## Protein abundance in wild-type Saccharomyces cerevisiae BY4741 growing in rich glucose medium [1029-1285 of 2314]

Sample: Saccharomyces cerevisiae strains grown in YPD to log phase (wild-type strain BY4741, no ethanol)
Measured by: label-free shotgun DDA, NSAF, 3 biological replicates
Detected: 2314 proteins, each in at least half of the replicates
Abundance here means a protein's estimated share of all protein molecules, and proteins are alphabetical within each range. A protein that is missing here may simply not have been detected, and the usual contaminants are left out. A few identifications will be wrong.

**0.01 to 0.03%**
ABF1 – ARS-binding factor 1 [P14164]
ACL4 – Assembly chaperone of RPL4 [Q03771]
ACO2 – Homocitrate dehydratase, mitochondrial [P39533]
AIM6 – Altered inheritance of mitochondria protein 6 [Q07716]
AIM9 – Altered inheritance of mitochondria protein 9, mitochondrial [P40053]
APN1 – Apurinic-apyrimidinic endonuclease 1 [P22936]
ARC35 – Actin-related protein 2/3 complex subunit 2 [P53731]
ARC40 – Actin-related protein 2/3 complex subunit 1 [P38328]
ARO1 – Pentafunctional AROM polypeptide [P08566]
ATG33 – Autophagy-related protein 33 [Q06485]
AYR1 – NADPH-dependent 1-acyldihydroxyacetone phosphate reductase [P40471]
BAR1 – Barrierpepsin [P12630]
BNA3 – Probable kynurenine--oxoglutarate transaminase BNA3 [P47039]
BNA5 – Kynureninase [Q05979]
BNA6 – Nicotinate-nucleotide pyrophosphorylase [carboxylating] [P43619]
BNI5 – Bud neck protein 5 [P53890]
BOL3 – BolA-like protein 3 [P39724]
BOS1 – Protein transport protein BOS1 [P25385]
BRE5 – UBP3-associated protein BRE5 [P53741]
BRX1 – Ribosome biogenesis protein BRX1 [Q08235]
BUD31 – Pre-mRNA-splicing factor BUD31 [P25337]
CAF16 – CCR4-associated factor 16 [P43569]
CBP6 – Cytochrome B pre-mRNA-processing protein 6 [P07253]
CBR1 – NADH-cytochrome b5 reductase 1 [P38626]
CCC1 – Protein CCC1 [P47818]
CCW14 – Covalently-linked cell wall protein 14 [O13547]
CDC11 – Cell division control protein 11 [P32458]
CDC21 – Thymidylate synthase [P06785]
CDC42 – Cell division control protein 42 [P19073]
CGI121 – EKC/KEOPS complex subunit CGI121 [Q03705]
CKS1 – Cyclin-dependent kinases regulatory subunit [P20486]
CMK2 – Calcium/calmodulin-dependent protein kinase II [P22517]
CMP2 – Serine/threonine-protein phosphatase 2B catalytic subunit A2 [P14747]
COA4 – Cytochrome oxidase assembly factor 4 [Q05809]
COP1 – Coatomer subunit alpha [P53622]
COY1 – Protein CASP [P34237]
CPP1 – Lipid-anchored plasma membrane protein CPP1 [P38216]
CRM1 – Exportin-1 [P30822]
CYT1 – Cytochrome c1, heme protein, mitochondrial [P07143]
DET1 – Broad-range acid phosphatase DET1 [Q99288]
DFR1 – Dihydrofolate reductase [P07807]
DIS3 – Exosome complex exonuclease DIS3 [Q08162]
DOA1 – Protein DOA1 [P36037]
DOS2 – Protein DOS2 [P54858]
DRE2 – Fe-S cluster assembly protein DRE2 [P36152]
DUS3 – tRNA-dihydrouridine(47) synthase [NAD(P)(+)] [Q06053]
ECM33 – Cell wall protein ECM33 [P38248]
EFM4 – Protein-lysine N-methyltransferase EFM4 [P40516]
ENT1 – Epsin-1 [Q12518]
ERB1 – Ribosome biogenesis protein ERB1 [Q04660]
ERG1 – Squalene epoxidase ERG1 [P32476]
ERG11 – Lanosterol 14-alpha demethylase CYP51 [P10614]
ERV2 – FAD-linked sulfhydryl oxidase ERV2 [Q12284]
FAA1 – Long-chain-fatty-acid--CoA ligase 1 [P30624]
FAA4 – Long-chain-fatty-acid--CoA ligase 4 [P47912]
FCF2 – rRNA-processing protein FCF2 [Q12035]
FET3 – Iron transport multicopper oxidase FET3 [P38993]
FMC1 – ATP synthase assembly factor FMC1, mitochondrial [P40491]
FPR3 – Peptidyl-prolyl cis-trans isomerase [P38911]
FSH3 – Family of serine hydrolases 3 [Q99369]
GAS3 – Probable 1,3-beta-glucanosyltransferase GAS3 [Q03655]
GAS5 – 1,3-beta-glucanosyltransferase GAS5 [Q08193]
GBP2 – Serine/arginine (SR)-type shuttling mRNA binding protein GBP2 [P25555]
GDA1 – Guanosine-diphosphatase [P32621]
GDB1 – Glycogen debranching enzyme [Q06625]
GET1 – Golgi to ER traffic protein 1 [P53192]
GET4 – Golgi to ER traffic protein 4 [Q12125]
GGA1 – ADP-ribosylation factor-binding protein GGA1 [Q06336]
GLE2 – mRNA export factor GLE2 [P40066]
GPM2 – Phosphoglycerate mutase 2 [Q12008]
GSY2 – Glycogen [starch] synthase isoform 2 [P27472]
HAT2 – Histone acetyltransferase type B subunit 2 [P39984]
HBN1 – Putative nitroreductase HBN1 [Q96VH4]
HCA4 – ATP-dependent RNA helicase HCA4 [P20448]
HEM15 – Ferrochelatase, mitochondrial [P16622]
HEM2 – Delta-aminolevulinic acid dehydratase [P05373]
HHO1 – Histone H1 [P53551]
HIS6 – 1-(5-phosphoribosyl)-5-[(5-phosphoribosylamino)methylideneamino] imidazole-4-carboxamide isomerase [P40545]
HRT1 – RING-box protein HRT1 [Q08273]
HSK3 – DASH complex subunit HSK3 [P69852]
HTZ1 – Histone H2A.Z [Q12692]
HUB1 – Ubiquitin-like modifier HUB1 [Q6Q546]
ICL1 – Isocitrate lyase [P28240]
IDP2 – Isocitrate dehydrogenase [NADP] cytoplasmic [P41939]
ILV1 – Threonine dehydratase, mitochondrial [P00927]
IMH1 – Golgin IMH1 [Q06704]
IRC22 – Increased recombination centers protein 22 [P40006]
KGD2 – Dihydrolipoyllysine-residue succinyltransferase component of 2-oxoglutarate dehydrogenase complex, mitochondrial [P19262]
LEO1 – RNA polymerase-associated protein LEO1 [P38439]
LSB5 – LAS seventeen-binding protein 5 [P25369]
LSG1 – Large subunit GTPase 1 [P53145]
LSM4 – LSM complex subunit LSM4 [P40070]
LTV1 – Protein LTV1 [P34078]
LYS4 – Homoaconitase, mitochondrial [P49367]
MAK21 – Ribosome biogenesis protein MAK21 [Q12176]
MAS1 – Mitochondrial-processing peptidase subunit beta [P10507]
MDM38 – Mitochondrial distribution and morphology protein 38 [Q08179]
MED11 – Mediator of RNA polymerase II transcription subunit 11 [Q99278]
MHF2 – Inner kinetochore subunit MHF2 [Q3E829]
MIC10 – MICOS complex subunit MIC10 [Q96VH5]
MIR1 – Mitochondrial phosphate carrier protein [P23641]
MNN2 – Alpha-1,2-mannosyltransferase MNN2 [P38069]
MRD1 – Multiple RNA-binding domain-containing protein 1 [Q06106]
MRH1 – Protein MRH1 [Q12117]
MSS116 – ATP-dependent RNA helicase MSS116, mitochondrial [P15424]
MTD1 – Methylenetetrahydrofolate dehydrogenase [NAD(+)] [Q02046]
NAB2 – Nuclear polyadenylated RNA-binding protein NAB2 [P32505]
NAT1 – N-terminal acetyltransferase A complex subunit NAT1 [P12945]
NBP2 – NAP1-binding protein 2 [Q12163]
NMT1 – Glycylpeptide N-tetradecanoyltransferase [P14743]
NOP16 – Nucleolar protein 16 [P40007]
NOP53 – Ribosome biogenesis protein NOP53 [Q12080]
NOT3 – General negative regulator of transcription subunit 3 [P06102]
NOT5 – General negative regulator of transcription subunit 5 [Q12514]
NPA3 – GPN-loop GTPase 1 [P47122]
NPL6 – Chromatin structure-remodeling complex subunit RSC7 [P32832]
NQM1 – Transaldolase NQM1 [P53228]
ORM1 – Protein ORM1 [P53224]
OSH7 – Oxysterol-binding protein homolog 7 [P38755]
OTU1 – Ubiquitin thioesterase OTU1 [P43558]
PAN5 – 2-dehydropantoate 2-reductase [P38787]
PAN6 – Pantoate--beta-alanine ligase [P40459]
PCM1 – Phosphoacetylglucosamine mutase [P38628]
PGA3 – Plasma membrane-associated coenzyme Q6 reductase PGA3 [Q12746]
PHB2 – Prohibitin-2 [P50085]
PHO5 – Repressible acid phosphatase [P00635]
PHO84 – Inorganic phosphate transporter PHO84 [P25297]
PLP2 – Phosducin-like protein 2 [Q12017]
POB3 – FACT complex subunit POB3 [Q04636]
PRB1 – Cerevisin [P09232]
PRE8 – Proteasome subunit alpha type-2 [P23639]
PRS3 – Ribose-phosphate pyrophosphokinase 3 [P38689]
PRS5 – Ribose-phosphate pyrophosphokinase 5 [Q12265]
PTC3 – Protein phosphatase 2C homolog 3 [P34221]
PUF6 – Pumilio homology domain family member 6 [Q04373]
PUS4 – tRNA pseudouridine synthase 4 [P48567]
PUS7 – Multisubstrate pseudouridine synthase 7 [Q08647]
PUT2 – Delta-1-pyrroline-5-carboxylate dehydrogenase, mitochondrial [P07275]
QCR6 – Cytochrome b-c1 complex subunit 6, mitochondrial [P00127]
QNS1 – Glutamine-dependent NAD(+) synthetase [P38795]
RAP1 – DNA-binding protein RAP1 [P11938]
RBA50 – RNA polymerase II-associated protein RBA50 [Q04418]
RBG1 – Ribosome-interacting GTPase 1 [P39729]
RBK1 – Ribokinase [P25332]
RCN2 – Regulator of calcineurin 2 [Q12044]
REI1 – Cytoplasmic 60S subunit biogenesis factor REI1 [P38344]
RET2 – Coatomer subunit delta [P43621]
RFA2 – Replication factor A protein 2 [P26754]
RFC3 – Replication factor C subunit 3 [P38629]
RIP1 – Cytochrome b-c1 complex subunit Rieske, mitochondrial [P08067]
RNQ1 – [PIN+] prion protein RNQ1 [P25367]
RPA135 – DNA-directed RNA polymerase I subunit RPA135 [P22138]
RPA43 – DNA-directed RNA polymerase I subunit RPA43 [P46669]
RPC37 – DNA-directed RNA polymerase III subunit RPC5 [P36121]
RPF1 – Ribosome production factor 1 [P38805]
RPF2 – Ribosome biogenesis protein RPF2 [P36160]
RPN3 – 26S proteasome regulatory subunit RPN3 [P40016]
RPO21 – DNA-directed RNA polymerase II subunit RPB1 [P04050]
RRP14 – Ribosomal RNA-processing protein 14 [P36080]
RRP9 – Ribosomal RNA-processing protein 9 [Q06506]
RRS1 – Regulator of ribosome biosynthesis [Q08746]
RSP5 – E3 ubiquitin-protein ligase RSP5 [P39940]
RSR1 – Ras-related protein RSR1 [P13856]
RTT103 – Regulator of Ty1 transposition protein 103 [Q05543]
RVB2 – RuvB-like protein 2 [Q12464]
SAC1 – Phosphatidylinositol-3-phosphatase SAC1 [P32368]
SCS7 – Ceramide very long chain fatty acid hydroxylase SCS7 [Q03529]
SDC1 – COMPASS component SDC1 [Q03323]
SDH5 – Succinate dehydrogenase assembly factor 2, mitochondrial [Q08230]
SEC16 – COPII coat assembly protein SEC16 [P48415]
SEC18 – Vesicular-fusion protein SEC18 [P18759]
SEC63 – Protein translocation protein SEC63 [P14906]
SEC72 – Translocation protein SEC72 [P39742]
SER2 – Phosphoserine phosphatase [P42941]
SGM1 – Protein SGM1 [P47166]
SHS1 – Seventh homolog of septin 1 [Q07657]
SIL1 – Nucleotide exchange factor SIL1 [Q08199]
SLA2 – Protein SLA2 [P33338]
SLX9 – Ribosome biogenesis protein SLX9 [P53251]
SLY1 – Protein SLY1 [P22213]
SMB1 – Small nuclear ribonucleoprotein-associated protein B [P40018]
SMD1 – Small nuclear ribonucleoprotein Sm D1 [Q02260]
SNA3 – Protein SNA3 [P14359]
SNL1 – HSP70 co-chaperone SNL1 [P40548]
SNX3 – Sorting nexin-3 [Q08826]
SOD2 – Superoxide dismutase [Mn], mitochondrial [P00447]
SOL4 – 6-phosphogluconolactonase 4 [P53315]
SPA2 – Protein SPA2 [P23201]
SPB1 – 27S pre-rRNA (guanosine(2922)-2'-O)-methyltransferase [P25582]
SPT16 – FACT complex subunit SPT16 [P32558]
SPT4 – Transcription elongation factor SPT4 [P32914]
SPT6 – Transcription elongation factor SPT6 [P23615]
SQT1 – Ribosome assembly protein SQT1 [P35184]
SRP21 – Signal recognition particle subunit SRP21 [P32342]
SRP68 – Signal recognition particle subunit SRP68 [P38687]
STO1 – Nuclear cap-binding protein complex subunit 1 [P34160]
SUC2 – Invertase 2 [P00724]
SXM1 – Importin beta SMX1 [Q04175]
SYP1 – Suppressor of yeast profilin deletion [P25623]
TAN1 – tRNA acetyltransferase TAN1 [P53072]
TDA10 – Probable ATP-dependent kinase TDA10 [P42938]
TIM50 – Mitochondrial import inner membrane translocase subunit TIM50 [Q02776]
TMA10 – Translation machinery-associated protein 10 [Q06177]
TMA108 – Protein TMA108 [P40462]
TMA16 – Translation machinery-associated protein 16 [Q08687]
TMA46 – Translation machinery-associated protein 46 [Q12000]
TOA1 – Transcription initiation factor IIA large subunit [P32773]
TOH1 – Probable circularly permuted 1,3-beta-glucanase YJL171C [P46992]
TOM20 – Mitochondrial import receptor subunit TOM20 [P35180]
TOS1 – Probable circularly permuted 1,3-beta-glucanase TOS1 [P38288]
TRM112 – Multifunctional methyltransferase subunit TRM112 [P53738]
TRM8 – tRNA (guanine-N(7)-)-methyltransferase [Q12009]
TRM82 – tRNA (guanine-N(7)-)-methyltransferase non-catalytic subunit TRM82 [Q03774]
TSL1 – Trehalose synthase complex regulatory subunit TSL1 [P38427]
TY1B-OL – Transposon Ty1-OL Gag-Pol polyprotein [Q12273]
TY1B-PR3 – Transposon Ty1-PR3 Gag-Pol polyprotein [P0C2J1]
UBA2 – Ubiquitin-activating enzyme E1-like [P52488]
UBX5 – UBX domain-containing protein 5 [Q06682]
UIP4 – ULP1-interacting protein 4 [Q08926]
UTP9 – U3 small nucleolar RNA-associated protein 9 [P38882]
VAC8 – Vacuolar protein 8 [P39968]
VPS24 – Vacuolar protein-sorting-associated protein 24 [P36095]
VPS4 – Vacuolar protein sorting-associated protein 4 [P52917]
VPS5 – Vacuolar protein sorting-associated protein 5 [Q92331]
VTC2 – Vacuolar transporter chaperone complex subunit 2 [P43585]
XRN1 – 5'-3' exoribonuclease 1 [P22147]
YAH1 – Adrenodoxin homolog, mitochondrial [Q12184]
YBL055C – Deoxyribonuclease Tat-D [P34220]
YBR053C – Uncharacterized protein YBR053C [P38235]
YBR137W – UPF0303 protein YBR137W [P38276]
YBR242W – 5'-deoxynucleotidase YBR242W [P38331]
YCK2 – Casein kinase I homolog 2 [P23292]
YCL012C – UPF0357 protein YCL012C [Q8J0M4]
YER034W – Uncharacterized protein YER034W [P40022]
YFH1 – Frataxin homolog, mitochondrial [Q07540]
YFR016C – Uncharacterized protein YFR016C [P43597]
YGL039W – Putative uncharacterized oxidoreductase YGL039W [P53183]
YGR017W – Uncharacterized protein YGR017W [P53210]
YHI9 – Uncharacterized isomerase YHI9 [P38765]
YHR097C – Uncharacterized protein YHR097C [P38809]
YHR112C – Uncharacterized trans-sulfuration enzyme YHR112C [P38716]
YJR096W – Uncharacterized oxidoreductase YJR096W [P47137]
YKL063C – Uncharacterized protein YKL063C [P35725]
YKL069W – Free methionine-R-sulfoxide reductase [P36088]
YLR126C – Putative glutamine amidotransferase YLR126C [Q12288]
YML131W – Uncharacterized membrane protein YML131W [Q03102]
YMR31 – Alpha-ketoglutarate dehydrogenase subunit 4, mitochondrial [P19955]
YOL057W – Probable dipeptidyl peptidase 3 [Q08225]
YOR111W – dTTP/UTP pyrophosphatase [Q99210]
YPD1 – Phosphorelay intermediate protein YPD1 [Q07688]
YPR172W – Pyridoxamine 5'-phosphate oxidase homolog [Q06608]
YPT6 – GTP-binding protein YPT6 [Q99260]
YRA2 – RNA annealing protein YRA2 [P36036]
YRO2 – Protein YRO2 [P38079]
YUH1 – Ubiquitin carboxyl-terminal hydrolase YUH1 [P35127]
ZIM17 – Mitochondrial protein import protein ZIM17 [P42844]
ZTA1 – Probable quinone oxidoreductase [P38230]